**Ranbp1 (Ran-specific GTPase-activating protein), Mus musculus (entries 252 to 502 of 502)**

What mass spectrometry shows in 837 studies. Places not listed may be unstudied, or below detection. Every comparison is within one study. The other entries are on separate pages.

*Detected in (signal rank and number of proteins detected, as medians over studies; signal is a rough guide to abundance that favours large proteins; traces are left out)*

  soleus muscle: no. 1000 of 4200 (5 studies, 650 to 1800)
  blood plasma: no. 550 of 1200 (4 studies, 430 to 850)
  distal colon: no. 1200 of 6000 (1 study)
  proximal colon: no. 1200 of 5900 (1 study)
  MH22a cells: no. 1300 of 6300 (1 study)
  primary hepatocytes: no. 1100 of 4900 (2 studies, 920 to 1400)
  lung neutrophils: no. 1000 of 4000 (2 studies, 940 to 1100)
  motor cortex: no. 750 of 2100 (1 study)
  B cells: no. 1300 of 6000 (3 studies, 1200 to 2400)
  right ventricle: no. 1200 of 4800 (4 studies, 660 to 1400)
  colon crypt stem cells: no. 670 of 1600 (1 study)
  forebrain: no. 1200 of 4700 (2 studies, 570 to 1700)
  corpus callosum: no. 1200 of 5100 (2 studies, 1200 to 1300)
  hippocampal neurons: no. 1500 of 7300 (2 studies, 1300 to 1600)
  E0771 cells: no. 1300 of 6000 (1 study)
  kidney cortex: no. 730 of 1800 (1 study)
  brain endothelial cells: no. 1100 of 4300 (5 studies, 640 to 1600)
  Th2 cells: no. 1500 of 7200 (2 studies, 620 to 2300)
  nucleus accumbens: no. 780 of 1900 (3 studies, 700 to 1200)
  ileum (Mus musculus with Schistosoma mansoni): no. 600 of 1100 (1 study)
  cornea: no. 540 of 880 (1 study)
  kidney: no. 1300 of 5100 (25 studies, middle half 1100 to 1700)
  aortic arch: no. 820 of 1900 (2 studies, 640 to 1000)
  heart: no. 1100 of 3700 (31 studies, middle half 910 to 1500)
  liver: no. 1300 of 4800 (85 studies, middle half 990 to 1600)
  alveolar type 2 cells: no. 1100 of 3700 (1 study)
  glomerulus: no. 1200 of 4200 (5 studies, 460 to 2400)
  muscle: no. 1100 of 3500 (2 studies, 990 to 1200)
  B16 cells: no. 1400 of 5600 (1 study)
  spinal cord stem cell cultures: no. 1300 of 4900 (1 study)
  colon absorptive progenitor cells: no. 770 of 1600 (1 study)
  superior mesenteric artery: no. 940 of 2400 (1 study)
  hepatoma cells: no. 1800 of 8600 (1 study)
  circle of Willis: no. 1200 of 4000 (1 study)
  medial prefrontal cortex: no. 930 of 2400 (1 study)
  alveolar macrophages: no. 1200 of 4000 (1 study)
  blood basophils: no. 1200 of 3700 (1 study)
  naive CD8+ T cells: no. 1400 of 4700 (2 studies, 1200 to 1500)
  saliva: no. 1000 of 2700 (1 study)
  glomerular endothelial cells: no. 1300 of 4000 (1 study)
  Purkinje cells: no. 1000 of 2600 (1 study)
  heart left ventricle: no. 1400 of 4600 (4 studies, 520 to 2900)
  kidney (Mus musculus with Mouse kidney parvovirus): no. 920 of 2100 (1 study)
  rectus femoris muscle: no. 1100 of 2700 (1 study)
  brown adipose tissue: no. 1200 of 3300 (11 studies, middle half 900 to 1400)
  diaphragm: no. 1600 of 6100 (1 study)
  mixed forebrain culture: no. 1200 of 3300 (1 study)
  hepatocellular carcinoma tumor: no. 690 of 1100 (1 study)
  Th17 cells: no. 1400 of 4600 (2 studies, 280 to 2600)
  gonadal white adipose tissue: no. 680 of 1000 (1 study)
  colon enterocytes: no. 820 of 1500 (1 study)
  submandibular gland: no. 1300 of 3900 (1 study)
  dorsal root ganglion macrophages: no. 930 of 1900 (1 study)
  cerebrospinal fluid: no. 960 of 1900 (3 studies, 710 to 1300)
  KP-1 cells: no. 1400 of 3600 (1 study)
  thalamus: no. 2100 of 8800 (1 study)
  skeletal muscle: no. 1400 of 3600 (13 studies, middle half 1100 to 1800)
  colon secretory progenitor cells: no. 770 of 1100 (1 study)
  colon epithelial cells: no. 1600 of 4700 (5 studies, 180 to 2200)
  suprachiasmatic nucleus: no. 900 of 1500 (1 study)
  heart infarct border zone: no. 1300 of 2900 (1 study)
  lymph node fibroblastic reticular cells: no. 1300 of 2800 (1 study)
  hippocampal slice culture: no. 1000 of 1800 (1 study)
  tibialis anterior muscle: no. 1300 of 3000 (1 study)
  aortic root: no. 1200 of 2400 (1 study)
  TtT/GF cells: no. 1100 of 2000 (1 study)
  kidney glomerulus: no. 2300 of 8800 (1 study)
  liver endothelial cells: no. 1600 of 4100 (1 study)
  gastrocnemius muscle: no. 1600 of 4100 (3 studies, 1600 to 1700)
  mesangial cells: no. 1500 of 3500 (1 study)
  intestinal crypts: no. 1600 of 3800 (2 studies, 860 to 2300)
  quadriceps muscle: no. 1400 of 3100 (3 studies, 470 to 1900)
  induced regulatory T cells: no. 1600 of 3800 (1 study)
  ileum: no. 1100 of 1600 (3 studies, 660 to 1100)
  hepatocytes: no. 1900 of 5300 (4 studies, 470 to 3300)
  dentate gyrus: no. 1700 of 3800 (2 studies, 1500 to 1800)
  EpH4 cells: no. 1200 of 1800 (1 study)
  tendon: no. 1700 of 3600 (1 study)
  sperm: no. 1800 of 4200 (3 studies, 950 to 2500)
  liver-recruited macrophages: no. 2100 of 4600 (1 study)
  pulmonary artery smooth muscle cells: no. 1500 of 2200 (1 study)
  cardiomyocytes: no. 2400 of 5800 (2 studies, 1500 to 3400)
  colon (Mus musculus with Citrobacter rodentium): no. 2300 of 4700 (1 study)
  neural retina: no. 2700 of 6200 (2 studies, 1400 to 4000)
  colon epithelium (Mus musculus with Citrobacter rodentium): no. 3100 of 6300 (1 study)

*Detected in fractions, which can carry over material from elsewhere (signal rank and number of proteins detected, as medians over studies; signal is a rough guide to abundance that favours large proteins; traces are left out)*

  dental epithelium, cytoplasm: no. 18 of 790 (1 study)
  mesothelial cells, cytosol: no. 66 of 4200 (1 study)
  dental epithelium, nucleus: no. 63 of 2000 (1 study)
  small intestinal epithelial cells, cytosol: no. 140 of 4900 (1 study)
  stem cells, chromatin: no. 140 of 4300 (1 study)
  RAW264.7 cells, extracellular vesicles: no. 69 of 930 (1 study)
  bone marrow, cytoplasm: no. 270 of 7300 (1 study)
  embryonic stem cells, cytosol: no. 190 of 3300 (1 study)
  hepatic stellate cells, cytosol: no. 190 of 3100 (1 study)
  frontal cortex, synaptosomes: no. 210 of 3000 (1 study)
  iKras PDAC cells, OOPS organic phase: no. 210 of 2600 (1 study)
  MC38 cells, culture medium: no. 180 of 1800 (1 study)
  cytotoxic T cells, culture medium: no. 140 of 1000 (1 study)
  cancer-associated fibroblasts, culture medium: no. 250 of 3400 (1 study)
  cortical neuron neurites, neurites: no. 290 of 4500 (1 study)
  pancreatic cancer cells, culture medium: no. 240 of 2800 (1 study)
  C2C12 cells, cytoplasm: no. 420 of 6900 (1 study)
  cortical cultures, culture medium (Mus musculus with Human alphaherpesvirus 1): no. 270 of 2600 (1 study)
  cortical neuron soma, soma: no. 410 of 5800 (1 study)
  MH-S cells, extracellular vesicles: no. 370 of 4300 (1 study)
  pancreas, peptide fraction (molecular weight cut-off filtrate): no. 130 of 510 (1 study)
  mesothelial cells, membranes: no. 450 of 6000 (1 study)
  blood plasma, extracellular vesicles: no. 230 of 1500 (1 study)
  Neuro-2a cells, soluble fraction: no. 210 of 1300 (1 study)
  embryonic fibroblasts, cytoplasm: no. 270 of 2000 (1 study)
  blood serum, VLDL: no. 190 of 960 (1 study)
  brain endothelial cells, culture medium: no. 280 of 2000 (1 study)
  hippocampus, cytosol: no. 620 of 7800 (1 study)
  embryonic fibroblasts, culture medium: no. 360 of 2300 (2 studies, 99 to 620)
  K7M2 cells, extracellular vesicles: no. 200 of 700 (1 study)
  cortical cultures, culture medium: no. 380 of 2500 (1 study)
  9091 pancreatic cancer cells, culture medium: no. 410 of 2700 (1 study)
  hippocampus, soluble fraction: no. 310 of 1500 (1 study)
  embryonic stem cells, nucleus: no. 610 of 5400 (2 studies, 500 to 710)
  cerebral cortex, cytosol: no. 750 of 8200 (1 study)
  astrocytes, culture medium: no. 500 of 3400 (1 study)
  RAW264.7 cells, phagosomes: no. 480 of 2800 (1 study)
  bone marrow, membranes: no. 850 of 8500 (1 study)
  8661 pancreatic cancer cells, culture medium: no. 500 of 2600 (1 study)
  bone marrow neutrophils, neutrophil extracellular traps: no. 690 of 4600 (1 study)
  T-cell blasts, T-cell immunological synaptosomes: no. 600 of 3300 (1 study)
  bone marrow neutrophils, neutrophil extracellular traps (Mus musculus with SFTS virus): no. 740 of 4200 (1 study)
  embryonic fibroblasts, membranes: no. 720 of 3700 (1 study)
  cerebral cortex, synaptosomes: no. 1100 of 8100 (1 study)
  fibroblasts, culture medium: no. 550 of 1900 (2 studies, 450 to 660)
  embryonic stem cells, nuclear extract: no. 730 of 3200 (2 studies, 540 to 920)
  gonadal white adipocytes, culture medium: no. 1100 of 6900 (1 study)
  hippocampus, synaptosomes: no. 1100 of 6600 (2 studies, 980 to 1200)
  embryonic stem cells, chromatin: no. 1200 of 7900 (1 study)
  epiblast stem cells, chromatin: no. 870 of 4000 (1 study)
  brain endothelial cells, extracellular vesicles: no. 970 of 4900 (1 study)
  GT1-7 cells, mitochondria: no. 850 of 3400 (1 study)
  iKras PDAC cells, RNA-bound proteins (OOPS interface): no. 750 of 2600 (1 study)
  kidney, nuclear extract: no. 1300 of 7200 (1 study)
  T-cell blasts, exosomes: no. 850 of 3100 (1 study)
  small intestinal epithelial cells, membranes: no. 1200 of 6400 (1 study)
  E0771 LM2 cells, plasma membrane: no. 890 of 3300 (1 study)
  liver, post-nuclear supernatant: no. 960 of 3800 (1 study)
  retina photoreceptor segments, photoreceptor segments: no. 870 of 3000 (1 study)
  GT1-7 cells, light organelle pellet: no. 940 of 3500 (1 study)
  lung, nuclear extract: no. 1400 of 7400 (1 study)
  liver, cytoplasm: no. 1400 of 6600 (1 study)
  inferior colliculus, synaptosome-enriched P2 fraction: no. 1200 of 4700 (1 study)
  brain microvessels, microvascular fragments: no. 1800 of 9100 (1 study)
  pluripotent stem cells, chromatin: no. 1400 of 5600 (1 study)
  brain, synaptoneurosomes: no. 1300 of 4300 (1 study)
  striatum, synaptosomes: no. 1700 of 7800 (1 study)
  liver, nuclear extract: no. 1800 of 6500 (1 study)

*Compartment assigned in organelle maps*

  cytosol: E14TG2a cells

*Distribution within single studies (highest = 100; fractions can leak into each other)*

  brain 100, liver 53, kidney 42
  thymus 100, spleen 70, lung 47, kidney 11
  skeletal muscle 100, muscle-tendon junction 72, tendon 29
  BV-2 cells 100, cultured microglia 47, microglia 24
  brain 100, kidney 48, liver 48
  liver 100, heart 87, large intestine 87, kidney 83, down to small intestine 43
  fractions of neural stem cells: cytosol 100, whole 54, nucleus 9
  fractions of 4T1 cells: large extracellular vesicles 100, blebbisomes 81, 2800 g pellet 49, small extracellular vesicles 43, down to motile vesicles 27

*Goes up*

  LPS + IL-4 stimulation vs naive — primary B cells from mouse lymph nodes, activated in culture — 1.6-fold (n=3)
  activated vs naive — primary B cells from mouse lymph nodes — 2.1-fold (n=3)
  LPS and IL-4 (24 h) vs naive — CD19+ B cells sorted from lymph nodes of adult C57BL/6 mice — 2.4-fold (n=3)
  anti-CD40 (40 h) vs naive — B cells purified from lymph nodes of adult C57BL/6 mice — 1.7-fold (n=3)
  anti-CD40 + IL-4 (40 h) vs naive — B cells purified from lymph nodes of adult C57BL/6 mice — 1.9-fold (n=3)
  anti-IgM (40 h) vs naive — B cells purified from lymph nodes of adult C57BL/6 mice — 2.8-fold (n=3)
  anti-IgM + anti-CD40 (40 h) vs naive — B cells purified from lymph nodes of adult C57BL/6 mice — 3-fold (n=3); this study has 2 more such comparisons
  blastocyst vs full-grown oocyte — blastocysts from C57BL/6J female x PWK/PhJ male mice, cultured in vitro from 8-cell embryos vs full-grown oocytes of C57BL/6J female mice — 1.5-fold (n=2)
  5 days after Trypanosoma brucei brucei infection vs before infection, in control Black mice — blood plasma of C57BL/6 (Black) mice — 3.8-fold (n=4)
  5 days after Trypanosoma brucei brucei infection vs before infection, in haptoglobin-knockout mice — blood plasma of haptoglobin-knockout mice — 2.3-fold (n=4)
  CD3/CD28 stimulation for 48 h vs not stimulated, Foxk1 knockout — CD8+ T cells from wild-type mice — 2.3-fold (n=4)
  day 3 vs day 0 of reprogramming, CYLD-deficient — mouse embryonic fibroblasts and early iPSC colonies during reprogramming with Yamanaka factors — 1.6-fold (n=3)
  4 weeks high-fat diet then 4 weeks chow vs 8 weeks regular chow — epididymal visceral white adipose tissue of mice — 1.5-fold (n=5)
  COX10 knockout vs wild type — gastrocnemius muscle of adult male mice — 1.6-fold (n=3)
  heterozygous Chchd10 mutant knock-in vs wild type — heart tissue of mice — 1.4-fold (n=4)
  transfected Kdo2-lipid A (1 ng/mL, 24 h) vs untreated — immortalized bone-marrow-derived macrophages from mice — 1.6-fold (n=3)
  unilateral ureteral obstruction vs sham operation — kidney of adult mice — 1.8-fold (n=5)
  CCl4 vs olive oil control — liver of male C57BL/6 mice — 1.3-fold (n=3)
  MYC-driven hepatocellular carcinoma (MYC on) vs normal liver (MYC off) — liver of LAP-tTA/tetO-MYC mice — 4.3-fold (n=9)
  liver-specific Lonp1 knockout vs wild type — liver of mice — 2.2-fold (n=3)
  hepatocyte-specific Atg7 knockout vs control — cytoplasmic fraction of livers from 3-month-old C57BL/6 mice — 1.6-fold
  IgE and IL-33 vs untreated — cultured primary mouse mast cells — 1.7-fold (n=4)
  IL-4 and IL-33 vs untreated — cultured primary mouse mast cells — 2.2-fold (n=4)
  IgE, IL-4 and IL-33 vs untreated — cultured primary mouse mast cells — 1.9-fold (n=4)
  24 h activation with anti-CD3/CD28 vs resting, young mice — naive CD4+ T cells purified from spleens of mice — 1.9-fold (n=3)
  valinomycin vs vehicle — mouse NIH-3T3 fibroblasts — 1.6-fold (n=3)
  Pkp2 conditional knockout vs control — right ventricle of mice — 1.6-fold (n=5)
  chronic hypoxia vs standard chow diet (normoxia) — right ventricle of adult mice — 1.5-fold (n=4)

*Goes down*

  4 weeks vs 1 week of age — brain of C57BL/6J mice — 1.5-fold (n=9)
  wild-type C. rodentium-attached cells (6 dpi) vs uninfected — EpCAM+ colonic epithelial cells sorted from distal colon of C57BL/6 mice — 1.9-fold (n=3)
  CRM12 C. rodentium-attached cells (6 dpi) vs uninfected — EpCAM+ colonic epithelial cells sorted from distal colon of C57BL/6 mice — 1.7-fold (n=3)
  C. rodentium-attached vs non-attached cells, wild-type infection at 6 dpi — EpCAM+ colonic epithelial cells sorted from distal colon of C57BL/6 mice — 1.6-fold (n=3)
  C. rodentium-attached vs non-attached cells, CRM12 infection at 6 dpi — EpCAM+ colonic epithelial cells sorted from distal colon of C57BL/6 mice — 1.4-fold (n=3)
  CYLD-deficient vs wild-type, day 3 of reprogramming — mouse embryonic fibroblasts and early iPSC colonies during reprogramming with Yamanaka factors — 2.1-fold (n=3)
  CYLD-deficient vs wild-type, day 4 of reprogramming — mouse embryonic fibroblasts and early iPSC colonies during reprogramming with Yamanaka factors — 1.9-fold (n=3)
  day 4 neutrophils vs day 0 progenitors, control cells — neutrophils differentiated from mouse Hoxb8 cells for 4 days vs mouse Hoxb8 cell-derived progenitors, before differentiation — 1.6-fold (n=3)
  4 weeks vs 1 week of age — kidney of C57BL/6J mice — 1.7-fold (n=10)
  postnatal day 30 vs postnatal day 1, wild type — whole lenses of postnatal day 30 C57BL/6J mice vs whole lenses of postnatal day 1 C57BL/6J mice — 1.4-fold (n=3)
  NPLC0393 vs no NPLC0393, both with CCl4 — liver of male C57BL/6 mice — 1.4-fold (n=3)
  450 mOsm/l medium vs 350 mOsm/l control, both at 37 °C — quiescent primary lung fibroblasts from mice, grown to confluence in culture — 1.3-fold (n=2)
  osmotic stress (sucrose 450 mosm/L, 24 h) vs control medium, both Bpgm knockdown — mouse embryonic fibroblast (MEF) cells — 1.8-fold (n=5)
  4F mini-oocytes (day 21) vs in vivo fully grown oocytes — oocyte-like cells (mini-oocytes) induced in culture from mouse embryonic stem cells vs fully grown oocytes collected from ovaries of mice — 1.5-fold (n=3)
  cycloheximide vs control — mouse NIH/3T3 fibroblasts — 1.9-fold (n=4)
  24 h 2D culture of primary hepatocytes vs whole liver — primary hepatocytes isolated from liver of adult male C57BL/6NTac mice and 2D-cultured vs liver of adult male C57BL/6NTac mice — 3.9-fold (n=8)
  ERK inhibitor (24 h) vs DMSO — primary myoblasts isolated from mouse gastrocnemius muscle and expanded in culture — 2-fold (n=3)
  glutamatergic neuron-specific Fbxo7 knockout vs wild type — synaptic membrane fraction from striatum of mice — 1.8-fold (n=3)

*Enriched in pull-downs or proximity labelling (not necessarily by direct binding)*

  CD5-OST pull-down vs wild-type control pull-down, anti-CD3 and anti-CD4 stimulation for 30 s — Strep-Tactin pull-downs from short-term expanded primary CD4+ T cells of mice — 4.5-fold (n=3)
  CD5-OST pull-down vs wild-type control pull-down, anti-CD3 and anti-CD4 stimulation for 120 s — Strep-Tactin pull-downs from short-term expanded primary CD4+ T cells of mice — 2.4-fold (n=3)
  CD5-OST pull-down vs wild-type control pull-down, anti-CD3 and anti-CD4 stimulation for 300 s — Strep-Tactin pull-downs from short-term expanded primary CD4+ T cells of mice — 2.6-fold (n=3)
  CD2-OST pull-down vs untagged wild-type control, non-stimulated — Strep-Tactin pull-downs from primary CD4+ T cells of mice — 2.6-fold (n=3)
  anti-GR pull-down vs IgG pull-down, in wild-type cells — anti-GR ChIP pull-downs from mouse embryonic fibroblasts — quantified only in wild-type GR (n=3)
  DPPA3-FLAG anti-FLAG pull-down vs control IgG — anti-FLAG pull-downs from formaldehyde-crosslinked doxycycline-inducible Dppa3-FLAG mouse embryonic stem cells — 2.2-fold (n=3)
  anti-α5 IP vs anti-Gria2/3 control IP — immunoprecipitates from mouse hippocampus extract — 2-fold (n=4)
  BIN1 isoform 1-TurboID vs cytosolic TurboID proximity labeling — streptavidin pull-downs of TurboID-biotinylated proteins from hippocampus-cortex of adult C57BL/6J mice expressing TurboID in neurons after 5 days of biotin in drinking water — 8.4-fold (n=9)
  BIN1 isoform 1-TurboID vs cytosolic TurboID proximity labeling — streptavidin pull-downs of TurboID-biotinylated proteins from mouse N2a neuroblastoma cells stably expressing TurboID, labelled with 50 µM biotin for 30 min — 2.1-fold (n=3)

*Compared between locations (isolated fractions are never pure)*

  MoVes vs large EVs — extracellular vesicles from mouse 4T1 breast cancer cells — 4.3-fold lower (n=3)
  brain capillary fraction vs whole brain lysate — Mus musculus — 6.2-fold lower (n=4)
  isolated brain endothelial cells vs full brain tissue — Mus musculus — 1.5-fold lower (n=4)
  cerebellum vs hippocampus, males — Mus musculus synaptic membranes — 2-fold higher (n=4)
  heart vs skeletal muscle — Mus musculus — 1.8-fold higher (n=4)
  kidney vs brain — Mus musculus — 2.4-fold lower (n=2)
  kidney vs brain — Mus musculus — 2.1-fold lower (n=2)
  kidney vs liver, ZT4 — Mus musculus nuclear extract — 1.8-fold higher (n=3)
  kidney vs liver, ZT7 — Mus musculus nuclear extract — 2-fold higher (n=3)
  abscess vs cortex, 4 days post infection — Mus musculus — 2.4-fold higher (n=3)
  liver vs brain — Mus musculus — 1.9-fold lower (n=2)
  liver vs brain — Mus musculus — 2.1-fold lower (n=2)
  lung vs kidney — Mus musculus — 3.8-fold higher (n=3)
  lung vs liver, ZT7 — Mus musculus nuclear extract — 2.6-fold higher (n=3)
  nucleus vs whole cell input — mouse neural stem cells — 5.9-fold lower (n=4)
  nucleus vs cytosol — mouse neural stem cells — 11-fold lower (n=4)
  preCFU-E vs preMegE, both wild type — Mus musculus — 1.6-fold higher (n=3)
  outer nuclear layer vs photoreceptor segments, in control mice — Mus musculus — 1.7-fold lower (n=6)
  epithelial cell-enriched fraction vs whole jejunum tissue — Mus musculus — 1.5-fold lower (n=9)
  TIS vs parental cell lysate — Mus musculus T-cell blasts — 2.2-fold higher (n=3)
  exosomes vs parental cell lysate — Mus musculus T-cell blasts — 2-fold lower (n=3)
  tendon vs central muscle — soleus muscle of mice, dissected into parts — 3.3-fold lower (n=4)
  tendon vs muscle-tendon junction — soleus muscle of mice, dissected into parts — 2.6-fold lower (n=4)

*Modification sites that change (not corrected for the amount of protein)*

  S14 phosphorylation (P34022): TNF vs untreated, both insulin-stimulated — mouse 3T3-L1 adipocytes differentiated in culture — 10-fold higher (n=4)
  S14 phosphorylation (P34022): TNF vs untreated, both unstimulated — mouse 3T3-L1 adipocytes differentiated in culture — 4.5-fold higher (n=4)
  S14 phosphorylation (P34022): quizartinib (24 h) vs untreated — mouse Ba/F3 cells expressing FLT3-ITD with the insertion in the juxtamembrane domain — 2.9-fold lower (n=4)
  S14 phosphorylation (P34022): long-acting glucagon analogue vs vehicle, chow diet — liver of mice — 3.6-fold higher (n=4)
  S14 phosphorylation (P34022): full-length Fgfr2 overexpression vs GFP — mouse NMuMG mammary epithelial cells stably expressing the indicated construct — 11-fold lower (n=4)
  S187 phosphorylation (P34022): insulin (100 nM, 10 min) vs no insulin, in dexamethasone-treated cells — mouse 3T3-L1 adipocytes differentiated in culture — 2-fold lower (n=4)
  S187 phosphorylation (P34022): dexamethasone vs untreated, both unstimulated — mouse 3T3-L1 adipocytes differentiated in culture — 3.8-fold higher (n=4)
  S187 phosphorylation (P34022): antimycin A vs untreated, both unstimulated — mouse 3T3-L1 adipocytes differentiated in culture — 4.2-fold higher (n=4)
  S199 phosphorylation (P34022): high KCl (56 mM, 5 min) vs low KCl (5.6 mM, 5 min) — cultured hippocampal neurons from mouse embryos (DIV21) — 1.8-fold lower (n=4)
  S60 phosphorylation (P34022): Fgfr2 lacking exon 18 overexpression vs GFP — mouse NMuMG mammary epithelial cells stably expressing the indicated construct — 1.7-fold higher (n=4)
  T13 phosphorylation (P34022): quizartinib (24 h) vs untreated — mouse Ba/F3 cells expressing FLT3-ITD with the insertion in the juxtamembrane domain — 2.7-fold lower (n=4)